**Whole-cell proteome of Tim8b-knockout versus wild-type human HEK293 cells**

Tim8b, a small TIM chaperone of the mitochondrial intermembrane space, was knocked out in HEK293 cells and whole-cell lysates were compared with the parental line by label-free proteomics. Tim8b forms complexes with Tim13 and is proposed to help assemble cytochrome c oxidase.

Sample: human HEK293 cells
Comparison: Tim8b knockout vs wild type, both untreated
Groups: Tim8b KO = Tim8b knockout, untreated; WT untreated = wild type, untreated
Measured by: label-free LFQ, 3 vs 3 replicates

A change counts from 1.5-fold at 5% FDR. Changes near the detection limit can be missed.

Of 4448 proteins tested, 17 were higher and 7 lower in “Tim8b KO” than in “WT untreated”.

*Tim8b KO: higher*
PCK2 (Phosphoenolpyruvate carboxykinase [GTP], mitochondrial) — 2.4-fold, 3/3 agree
CCDC138 (Coiled-coil domain-containing protein 138) — 2-fold, 2/2 agree
YTHDF1 (YTH domain-containing family protein 1) — 1.9-fold, 3/3 agree
SOD1 (Superoxide dismutase [Cu-Zn]) — 1.7-fold, 3/3 agree
SCML1 (Sex comb on midleg-like protein 1) — 1.7-fold, 3/3 agree
OSGEP (tRNA N6-adenosine threonylcarbamoyltransferase) — 1.6-fold, 3/3 agree
PFKL (ATP-dependent 6-phosphofructokinase, liver type) — 1.6-fold, 3/3 agree
CPNE1 (Copine-1) — 1.6-fold, 3/3 agree
GPT2 (Alanine aminotransferase 2) — 1.6-fold, 3/3 agree
DHRS4 (Dehydrogenase/reductase SDR family member 4) — 1.6-fold, 3/3 agree
VIM (Vimentin) — 1.6-fold, 3/3 agree
CBS (Cystathionine beta-synthase) — 1.6-fold, 3/3 agree
PYCR1 (Pyrroline-5-carboxylate reductase 1, mitochondrial) — 1.6-fold, 3/3 agree
HLCS (Biotin--protein ligase) — 1.6-fold, 3/3 agree
NSMCE4A (Non-structural maintenance of chromosomes element 4 homolog A) — 1.5-fold, 3/3 agree
CRYZL1 (Quinone oxidoreductase-like protein 1) — 1.5-fold, 3/3 agree
ASS1 (Argininosuccinate synthase) — 1.5-fold, 3/3 agree

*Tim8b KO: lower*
ARHGAP8 (Rho GTPase-activating protein 8) — 1.7-fold, 3/3 agree
TIMM13 (Mitochondrial import inner membrane translocase subunit Tim13) — 1.7-fold, 3/3 agree
ANXA3 (Annexin A3) — 1.7-fold, 3/3 agree
PHC2 (Polyhomeotic-like protein 2) — 1.6-fold, 3/3 agree
POLRMT (DNA-directed RNA polymerase, mitochondrial) — 1.5-fold, 3/3 agree
KCTD12 (BTB/POZ domain-containing protein KCTD12) — 1.5-fold, 3/3 agree

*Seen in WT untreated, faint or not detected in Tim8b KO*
TIMM8B (Mitochondrial import inner membrane translocase subunit Tim8 B) — 3/3 replicates

TIMM8B is detected only in wild-type cells, and its binding partner TIMM13 is lower in the knockout, consistent with destabilisation of the Tim8b–Tim13 complex. Beyond this, few proteins change, with the mitochondrial enzyme PCK2 showing the largest rise. The knockout is a clonal line, so some of the smaller differences could reflect clonal variation rather than loss of Tim8b.